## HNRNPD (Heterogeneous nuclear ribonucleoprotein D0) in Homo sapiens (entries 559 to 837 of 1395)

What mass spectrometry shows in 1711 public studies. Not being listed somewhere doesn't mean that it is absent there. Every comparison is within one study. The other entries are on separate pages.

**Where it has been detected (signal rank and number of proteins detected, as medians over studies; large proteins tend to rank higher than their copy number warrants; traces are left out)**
iPSC-derived neural stem cells  rank 160 of 1500 (1 study)
lymph node  rank 190 of 2000 (1 study)
monocyte-derived macrophages  rank 260 of 3900 (10 studies, middle half 210 to 440)
Kasumi-1 cells  rank 280 of 4500 (3 studies, 140 to 890)
colorectal cancer organoids  rank 280 of 4600 (4 studies, 88 to 560)
SNU-C5 cells (Homo sapiens with Escherichia coli)  rank 400 of 9100 (1 study)
A431/CCKBR cells  rank 250 of 3500 (1 study)
peripheral blood mononuclear cells  rank 320 of 5900 (5 studies, 59 to 1300)
WM-266-4 cells  rank 210 of 2500 (1 study)
dermal microvascular endothelial cells  rank 340 of 6700 (2 studies, 170 to 510)
prostate tumor xenograft  rank 160 of 1500 (1 study)
iPSC-derived macrophages  rank 280 of 4500 (4 studies, 180 to 830)
HCC1937 cells  rank 270 of 4100 (1 study)
cancer cell lines  rank 350 of 6900 (2 studies, 89 to 620)
white blood cells  rank 200 of 2100 (2 studies, 190 to 200)
fibroblasts (Homo sapiens with human cytomegalovirus)  rank 350 of 6600 (1 study)
hepatic stellate cells  rank 350 of 6400 (1 study)
olfactory mucosa  rank 250 of 3300 (1 study)
skin fibroblasts  rank 270 of 3900 (10 studies, middle half 180 to 380)
MRC-5 cells (Homo sapiens with Simian adenovirus Y25 with Severe acute respiratory syndrome coronavirus 2)  rank 340 of 5900 (1 study)
HEK293T cells (Homo sapiens with Human immunodeficiency virus 2)  rank 130 of 820 (1 study)
melanoma tumor  rank 230 of 2700 (1 study)
A549 cells (Homo sapiens with Influenza B virus)  rank 320 of 5300 (1 study)
A549-ACE2 cells (Homo sapiens with Severe acute respiratory syndrome-related coronavirus)  rank 340 of 5700 (1 study)
MRC-5 cells  rank 260 of 3500 (3 studies, 150 to 330)
HBEC3-KT cells  rank 300 of 4600 (1 study)
naive pluripotent stem cells  rank 290 of 4300 (1 study)
A549-ACE2 cells  rank 340 of 5700 (3 studies, 150 to 630)
pancreatic neuroendocrine neoplasm  rank 380 of 7000 (1 study)
OMM2.3 cells  rank 260 of 3300 (1 study)
HFFF2 cells (Homo sapiens with Human betaherpesvirus 5)  rank 370 of 6800 (1 study)
A549 cells (Homo sapiens with Severe acute respiratory syndrome coronavirus 2)  rank 290 of 4100 (4 studies, 130 to 790)
bile duct  rank 240 of 2800 (2 studies, 120 to 350)
lung tumor  rank 310 of 4700 (5 studies, 140 to 1100)
meningioma  rank 160 of 1300 (2 studies, 160 to 170)
myoblasts  rank 240 of 2700 (2 studies, 230 to 250)
GP2d cells  rank 360 of 6200 (1 study)
KM12SM cells  rank 380 of 6700 (1 study)
Hs 766T cells  rank 230 of 2400 (2 studies, 210 to 240)
testicular peritubular cells  rank 230 of 2600 (2 studies, 170 to 300)
neutrophils  rank 260 of 3100 (4 studies, 190 to 500)
middle temporal gyrus  rank 260 of 3200 (1 study)
cortex-derived Silk-Ovarioids  rank 110 of 580 (1 study)
oral squamous cell carcinoma tissue  rank 190 of 1700 (1 study)
GAMG cells  rank 390 of 7000 (2 studies, 210 to 570)
medulla-derived Silk-Ovarioids  rank 110 of 580 (1 study)
AGS cells  rank 340 of 5300 (3 studies, 120 to 1300)
HMEC-1 cells  rank 270 of 3300 (1 study)
SNU-C5 cells  rank 420 of 8000 (1 study)
HFFF2 cells  rank 390 of 6700 (1 study)
myoblasts (Homo sapiens with Zika virus)  rank 270 of 3300 (1 study)
blastocyst  rank 360 of 5800 (1 study)
MAST109 cells  rank 450 of 8700 (1 study)
C-33 A cells  rank 180 of 1400 (1 study)
anterior lens capsule  rank 360 of 5500 (1 study)
ovarian clear cell carcinoma cells  rank 380 of 6100 (1 study)
OCI-AML2 cells  rank 350 of 5200 (2 studies, 150 to 550)
pancreatic tumor  rank 350 of 5100 (4 studies, 170 to 540)
fibroblasts (Homo sapiens with Murine respirovirus)  rank 420 of 7300 (1 study)
bronchial epithelial cells (Homo sapiens with Severe acute respiratory syndrome-related coronavirus)  rank 360 of 5400 (1 study)
sensorimotor cortex  rank 280 of 3200 (1 study)
CHME3 cells  rank 300 of 3800 (1 study)
ABC-1 cells  rank 280 of 3300 (1 study)
endothelial cells  rank 260 of 2700 (2 studies, 110 to 400)
trophectoderm stem cells  rank 270 of 3000 (1 study)
urinary bladder  rank 280 of 3100 (2 studies, 120 to 440)
brain microvascular endothelial cells  rank 350 of 4900 (5 studies, 59 to 400)
paraganglioma  rank 300 of 3500 (1 study)
bronchial epithelial cells (Homo sapiens with Severe acute respiratory syndrome coronavirus 2)  rank 370 of 5400 (1 study)
meibomian gland carcinoma cells  rank 310 of 3800 (1 study)
Caki-1 cells  rank 240 of 2200 (3 studies, 100 to 250)
epithelial cells  rank 270 of 2900 (1 study)
cerebellum  rank 310 of 3700 (5 studies, 250 to 400)
dorsal subventricular zone  rank 140 of 770 (1 study)
alveolar type 2 epithelial cells  rank 260 of 2600 (1 study)
cardiac fibroblasts  rank 290 of 3200 (2 studies, 240 to 340)
breast  rank 240 of 2300 (6 studies, 190 to 320)
intestinal organoid monolayers (Homo sapiens with microbial community)  rank 410 of 6300 (1 study)
UMRC-2 cells  rank 250 of 2400 (1 study)
foreskin fibroblasts  rank 280 of 3000 (3 studies, 140 to 460)
epidermal keratinocytes  rank 280 of 2900 (3 studies, 270 to 500)
embryo  rank 180 of 1200 (1 study)
HCC38 cells  rank 160 of 960 (1 study)
lung alveoli  rank 210 of 1700 (1 study)
WI-38 cells  rank 260 of 2500 (1 study)
NCM460 cells  rank 190 of 1300 (1 study)
tumor-associated macrophages  rank 360 of 4700 (2 studies, 98 to 620)
trophoblast stem cells  rank 380 of 5200 (2 studies, 260 to 510)
nasal epithelium ALI culture  rank 350 of 4300 (1 study)
RCC4 cells  rank 420 of 6300 (1 study)
dental pulp  rank 160 of 870 (1 study)
esophageal epithelium  rank 270 of 2500 (1 study)
nasal epithelium ALI culture (Homo sapiens with Severe acute respiratory syndrome coronavirus 2)  rank 360 of 4300 (1 study)
BT-549 cells  rank 420 of 5900 (4 studies, 150 to 680)
Purkinje cells  rank 320 of 3400 (1 study)
intracellular in epithelial cells (Pseudomonas aeruginosa with Homo sapiens)  rank 360 of 4200 (1 study)
urothelial cells (Homo sapiens with BK polyomavirus)  rank 480 of 7500 (1 study)
subplate  rank 160 of 830 (1 study)
cartilage chondrocytes  rank 310 of 3100 (1 study)
aortic valve  rank 340 of 3800 (1 study)
LN-229 cells  rank 250 of 2000 (2 studies, 170 to 330)
BT12 cells  rank 270 of 2400 (1 study)
SF188 cells  rank 290 of 2800 (1 study)
mesenchymal stem cells  rank 390 of 4800 (4 studies, 200 to 820)
ileum  rank 340 of 3500 (1 study)
colon submucosa/wall  rank 310 of 3000 (1 study)
retina  rank 360 of 4100 (2 studies, 160 to 570)
T47D cells  rank 370 of 4300 (8 studies, middle half 220 to 460)
LM3 cells  rank 420 of 5300 (1 study)
cerebellar white matter  rank 170 of 890 (1 study)
duodenum  rank 210 of 1300 (2 studies, 180 to 240)
dental pulp stem cells  rank 380 of 4400 (1 study)
NUGC cells  rank 270 of 2200 (1 study)
GSC456 glioblastoma stem cells  rank 480 of 7000 (1 study)
hippocampal graft (Homo sapiens with Mus musculus)  rank 510 of 7600 (1 study)
vertebra  rank 440 of 5700 (1 study)
3D intestinal model  rank 190 of 1100 (1 study)
colon  rank 340 of 3500 (10 studies, middle half 250 to 420)
urothelial cells  rank 510 of 7500 (1 study)
testis  rank 370 of 3900 (2 studies, 310 to 420)
3D intestinal model (Homo sapiens with Entamoeba histolytica)  rank 210 of 1200 (1 study)
kidney tubular epithelial cells  rank 570 of 9200 (1 study)
RT-112 cells  rank 300 of 2600 (2 studies, 240 to 360)
A673 cells  rank 460 of 5900 (2 studies, 400 to 520)
bone marrow stromal stem cells  rank 370 of 3700 (1 study)
upper respiratory tract swabs (Homo sapiens with Severe acute respiratory syndrome coronavirus 2)  rank 210 of 1200 (1 study)
brown adipocytes  rank 340 of 3100 (1 study)
pelvis  rank 450 of 5400 (1 study)
MSTO-211H spheroids  rank 120 of 360 (1 study)
HCCLM3 cells  rank 470 of 5800 (1 study)
Huh1 cells  rank 470 of 5900 (2 studies, 250 to 690)
colon goblet cells  rank 510 of 6800 (1 study)
honeycomb cyst airway  rank 370 of 3500 (1 study)
cancer-associated fibroblasts  rank 510 of 6700 (2 studies, 140 to 880)
HFFF-TERT fibroblasts  rank 520 of 6900 (2 studies, 460 to 580)
hepatic progenitor cells  rank 360 of 3400 (1 study)
peritoneum  rank 110 of 320 (1 study)
H4 neuroglioma cells  rank 370 of 3500 (1 study)
decidua  rank 270 of 1900 (1 study)
ReN-derived astrocytes  rank 310 of 2300 (1 study)
parietal cortex  rank 390 of 3700 (1 study)
SCaBER cells  rank 470 of 5400 (1 study)
KCNR cells  rank 600 of 8700 (1 study)
bone marrow mesenchymal stem cells  rank 410 of 4000 (3 studies, 250 to 1500)
HFE cells  rank 260 of 1700 (1 study)
iPSC-derived neural stem cells (Homo sapiens with Dengue virus)  rank 250 of 1500 (1 study)
seminal vesicle  rank 280 of 1800 (1 study)
carotid artery  rank 300 of 2200 (1 study)
brain  rank 440 of 4500 (4 studies, 190 to 620)
HFFF-TERT fibroblasts (Homo sapiens with Vaccinia virus)  rank 540 of 6900 (2 studies, 500 to 590)
pancreas  rank 330 of 2600 (7 studies, 88 to 910)
MKN cells  rank 310 of 2200 (1 study)
uterine fluid  rank 320 of 2400 (1 study)
HFF-1 cells (Homo sapiens with Human betaherpesvirus 5)  rank 470 of 5100 (1 study)
anus  rank 340 of 2600 (1 study)
mature scar  rank 250 of 1400 (1 study)
SaOS-2 cells  rank 560 of 7000 (1 study)
Hs68 cells  rank 230 of 1200 (1 study)
cerebellar cortex  rank 230 of 1100 (2 studies, 150 to 310)
temporal lobe  rank 420 of 3800 (1 study)
chorionic villi  rank 230 of 1100 (2 studies, 210 to 240)
thyroid  rank 300 of 1900 (3 studies, 270 to 970)
occipital cortex  rank 420 of 3800 (1 study)
motor cortex  rank 380 of 3000 (1 study)
urothelial tumoroids  rank 440 of 3800 (1 study)
H292 cells  rank 290 of 1700 (1 study)
frontal cortex  rank 420 of 3500 (6 studies, 260 to 840)
spinal cord  rank 200 of 820 (1 study)
SiHa cells  rank 270 of 1400 (1 study)
hepatocyte-like cells  rank 420 of 3300 (1 study)
glomerulus  rank 310 of 1800 (5 studies, 270 to 860)
cartilage  rank 180 of 620 (1 study)
lung  rank 410 of 3100 (11 studies, middle half 220 to 730)
tumor  rank 580 of 6200 (1 study)
bronchial epithelial cells  rank 450 of 3700 (3 studies, 430 to 780)
dorsolateral prefrontal cortex  rank 390 of 2800 (1 study)
skin  rank 320 of 1900 (16 studies, middle half 220 to 450)
B-ALL cells  rank 320 of 1800 (1 study)
thrombus  rank 360 of 2300 (1 study)
colon mucosa  rank 460 of 3700 (4 studies, 290 to 720)
fibroblastic foci  rank 340 of 2000 (2 studies, 190 to 490)
pancreatic stroma  rank 560 of 5300 (1 study)
distal colon  rank 300 of 1600 (1 study)
iPSC-derived neural stem cells (Homo sapiens with Zika virus)  rank 300 of 1500 (1 study)
Mast97 cells  rank 720 of 8700 (1 study)
maternal-fetal contact region  rank 270 of 1200 (1 study)
internal thoracic artery endothelial cells  rank 430 of 3000 (1 study)
leukocytes  rank 230 of 880 (1 study)
follicular fluid  rank 240 of 980 (1 study)
sonicate fluid  rank 340 of 1900 (2 studies, 330 to 340)
HCA2 fibroblasts  rank 350 of 2000 (1 study)
BxPC-3 cells  rank 420 of 2800 (4 studies, 100 to 640)
lymphoblastoid cells  rank 480 of 3600 (2 studies, 420 to 530)
bone marrow stromal cells  rank 420 of 2800 (2 studies, 120 to 730)
kidney tubulointerstitium  rank 660 of 6800 (1 study)
RERF-LC-KJ cells  rank 460 of 3300 (1 study)
nasal secretions  rank 300 of 1400 (1 study)
olfactory bulb  rank 440 of 3000 (2 studies, 360 to 520)
urothelial tumor cells  rank 490 of 3700 (1 study)
cerebral cortex  rank 550 of 4600 (6 studies, 87 to 1700)
esophagus  rank 430 of 2800 (6 studies, 300 to 1500)
lung adenocarcinoma  rank 570 of 4800 (2 studies, 220 to 910)
right atrium  rank 600 of 5200 (2 studies, 570 to 630)
HFFF-TERT fibroblasts (Homo sapiens with Human betaherpesvirus 5)  rank 700 of 7000 (2 studies, 660 to 730)
hepatocyte spheroids  rank 470 of 3200 (3 studies, 380 to 560)
NCI-H292 cells  rank 380 of 2000 (1 study)
left ventricle  rank 600 of 5000 (5 studies, 470 to 1000)
epidermis  rank 390 of 2100 (4 studies, 100 to 430)
dermal interstitial fluid  rank 310 of 1300 (1 study)
medulla oblongata  rank 470 of 2900 (1 study)
intestinal epithelial cell monolayers  rank 640 of 5500 (1 study)
primary hepatocytes  rank 610 of 4900 (3 studies, 420 to 820)
proximal colon  rank 340 of 1600 (1 study)
liver  rank 600 of 4700 (20 studies, middle half 420 to 760)
endometrial stromal cells  rank 310 of 1300 (1 study)
glomeruli  rank 310 of 1200 (4 studies, 110 to 460)
MEL202 R625G-DEG cells  rank 790 of 7900 (1 study)
left atrium  rank 660 of 5300 (1 study)
olfactory neuroepithelial cells  rank 500 of 2900 (1 study)
breast lobules  rank 280 of 900 (1 study)
colorectal adenoma  rank 670 of 5200 (2 studies, 470 to 860)
pancreatic tumor stroma  rank 410 of 1900 (1 study)
terminal ileum  rank 370 of 1500 (1 study)
ileal surface epithelium  rank 310 of 1100 (1 study)
small airway  rank 490 of 2600 (1 study)
IMR-90 cells  rank 820 of 7500 (1 study)
abdominal aorta  rank 230 of 600 (1 study)
femoral artery  rank 580 of 3600 (1 study)
thoracic aorta  rank 800 of 6800 (1 study)
Tig120 fibroblasts  rank 570 of 3500 (1 study)
gingiva  rank 370 of 1400 (1 study)
CHP-212 cells  rank 440 of 1900 (1 study)
subcutaneous adipose tissue  rank 560 of 3100 (4 studies, 150 to 800)
3D bone model  rank 580 of 3300 (1 study)
MCF7 and T47D cells  rank 880 of 7400 (1 study)
ACH-3P cells  rank 520 of 2600 (1 study)
mitral valve  rank 560 of 3000 (1 study)
mammary gland  rank 320 of 950 (1 study)
right atrial appendage  rank 640 of 3900 (1 study)
Patu-T cells  rank 540 of 2800 (1 study)
cultured breast cell line  rank 860 of 6900 (1 study)
kidney cortex  rank 580 of 3100 (3 studies, 140 to 1400)
pelvis bone marrow  rank 770 of 5500 (1 study)
ocular surface  rank 420 of 1600 (1 study)
stratum corneum  rank 620 of 3500 (1 study)
epiretinal membrane  rank 360 of 1200 (1 study)
muscle-tendon tissue  rank 580 of 3000 (1 study)
HepaRG cells  rank 500 of 2200 (3 studies, 480 to 570)
placenta barrier model  rank 890 of 7000 (1 study)
osteosarcoma cells  rank 890 of 7100 (1 study)
nasal mucosa  rank 520 of 2400 (2 studies, 280 to 780)
epithelium overlying fibroblastic foci  rank 540 of 2500 (1 study)
hippocampus  rank 690 of 4100 (4 studies, 630 to 2700)
giant cell tumor of bone cells  rank 910 of 7000 (1 study)
liver spheroids  rank 660 of 3600 (2 studies, 560 to 750)
dermis  rank 520 of 2300 (3 studies, 250 to 610)
bronchoalveolar lavage fluid  rank 480 of 1900 (4 studies, 300 to 1200)
myospheres  rank 540 of 2500 (1 study)
heart  rank 580 of 2800 (5 studies, 300 to 790)
skull bone marrow  rank 730 of 4300 (1 study)
visceral adipose tissue  rank 530 of 2300 (3 studies, 260 to 730)
arterial media  rank 290 of 670 (1 study)
type 2 skeletal muscle fibers  rank 490 of 1900 (1 study)
SNU-475 cells  rank 360 of 1000 (1 study)
sural nerve  rank 340 of 920 (1 study)
intestine  rank 560 of 2400 (2 studies, 170 to 940)
skeletal muscle myotubes  rank 670 of 3400 (2 studies, 270 to 1100)
synovial membrane  rank 960 of 7000 (1 study)
white matter  rank 510 of 2000 (6 studies, 380 to 620)
vestibular schwannoma  rank 270 of 530 (1 study)
tear fluid and conjunctival cells  rank 390 of 1100 (1 study)
temporal cortex  rank 810 of 4800 (2 studies, 710 to 910)
substantia nigra  rank 820 of 4800 (3 studies, 380 to 1000)
amnion  rank 550 of 2100 (1 study)
coronary artery  rank 350 of 880 (1 study)
articular cartilage  rank 740 of 3800 (2 studies, 260 to 1200)
premotor cortex  rank 740 of 3700 (1 study)
gingival crevicular fluid  rank 360 of 880 (1 study)
kidney tubules  rank 870 of 5000 (1 study)